**PELI2 (E3 ubiquitin-protein ligase pellino homolog 2) in Homo sapiens**

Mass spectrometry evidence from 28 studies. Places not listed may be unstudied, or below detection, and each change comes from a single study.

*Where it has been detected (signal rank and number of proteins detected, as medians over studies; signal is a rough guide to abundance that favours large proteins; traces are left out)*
- iPSC-derived neurons: rank 3800 of 8100 (3 studies, 3200 to 4100)
- Jurkat cells: rank 3700 of 6700 (6 studies, 2900 to 4500)
- MOLT-4 cells: rank 3800 of 5600 (2 studies, 3400 to 4200)
- induced neurons: rank 4900 of 7600 (3 studies, 3900 to 5700)
- HEK293T cells: rank 4900 of 7600 (1 study)

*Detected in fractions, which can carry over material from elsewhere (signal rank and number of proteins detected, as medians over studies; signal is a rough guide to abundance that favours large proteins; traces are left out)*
- Jurkat cells, extracellular vesicles: rank 910 of 3600 (1 study)
- HEK293T cells, extracellular vesicles: rank 1000 of 4200 (1 study)

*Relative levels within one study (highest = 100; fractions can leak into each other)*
- MOLT-13 cells 100, HPB-ALL cells 98, MOLT-4 cells 87, Jurkat cells 85, down to COG-LL-356h cells 27

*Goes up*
- extracellular vesicles isolated from human amniotic fluid | term vs second trimester gestation | 4.1-fold (n=6)
- human HEK293T cells | MG132 vs DMSO in complete medium | quantified only in MG132 complete (n=4)
- human hiPSC-derived Ngn2-induced neurons vs human hiPSCs | Ngn2-induced neurons (18 days) vs hiPSCs | 5.1-fold (n=2)
- H9 human embryonic stem cells differentiating into induced neurons by NGN2 induction | day 1 vs day 0 of neuronal differentiation | 1.8-fold (n=2)
- H9 human embryonic stem cells differentiating into induced neurons by NGN2 induction | day 2 vs day 0 of neuronal differentiation | 2.4-fold (n=2)
- H9 human embryonic stem cells differentiating into induced neurons by NGN2 induction | day 4 vs day 0 of neuronal differentiation | 2.6-fold (n=2)
- H9 human embryonic stem cells differentiating into induced neurons by NGN2 induction | day 6 vs day 0 of neuronal differentiation | 2.6-fold (n=2); this study has 3 more such comparisons
- human iPSC-derived macrophages (KOLF2 line) differentiated in culture | LPS (6 h) vs unstimulated | 2.7-fold (n=3)
- human KOLF2.1J iPSCs differentiated into neurons in culture | day 3 of neuronal differentiation vs undifferentiated iPSCs | 2.6-fold (n=5)
- human KOLF2.1J iPSCs differentiated into neurons in culture | day 7 of neuronal differentiation vs undifferentiated iPSCs | 5.1-fold (n=5)
- human KOLF2.1J iPSCs differentiated into neurons in culture | day 10 of neuronal differentiation vs undifferentiated iPSCs | 6.4-fold (n=5)
- human KOLF2.1J iPSCs differentiated into neurons in culture | day 14 of neuronal differentiation vs undifferentiated iPSCs | 6.1-fold (n=5); this study has 2 more such comparisons
- human ReNcell neural stem cells differentiated into neurons | day 3 vs day 0 of neuronal induction, 3D culture | 2-fold (n=2)
- human ReNcell neural stem cells differentiated into neurons | day 8 vs day 0 of neuronal induction, 3D culture | 2.3-fold (n=2)
- human ReNcell neural stem cells differentiated into neurons | day 18 vs day 0 of neuronal induction, 3D culture | 2.1-fold (n=2)
- human SU-DHL-6 diffuse large B cell lymphoma cells | DOT1L inhibitor plus EZH2 inhibitor vs DMSO | 1.5-fold (n=4)

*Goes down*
- primary B cells isolated from human peripheral blood and cultured | EBV infection (7 days) vs uninfected | 1.6-fold (n=3)
- embryoid bodies differentiated from human HS980 embryonic stem cells vs human HS980 embryonic stem cells | embryoid body differentiation vs undifferentiated stem cells | 1.9-fold (n=3)
- induced hepatocytes differentiated from human iPSCs in culture vs human induced pluripotent stem cells | induced hepatocytes vs iPSCs, both control | quantified only in iPSC control (n=5)

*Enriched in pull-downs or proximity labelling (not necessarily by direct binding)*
- RNA-binding protein pull-downs from human Jurkat T cells co-incubated with EVs from RBE cells | EV RNA-tagged pull-down vs control, 3 h co-incubation | quantified only in EV RNA 3 h (n=3)
- TNF receptor complexes pulled down with TNF from human melanoma cells | biotinylated TNF pulldown vs unlabeled TNF control | 8.1-fold (n=3)

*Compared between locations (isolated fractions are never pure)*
- extracellular vesicles from conditioned medium of human Jurkat cells | 30,000 g pellet vs 10,000 g pellet | 1.6-fold higher (n=3)
- extracellular vesicles from conditioned medium of human Jurkat cells | 100,000 g pellet vs 10,000 g pellet | 2.6-fold higher (n=3)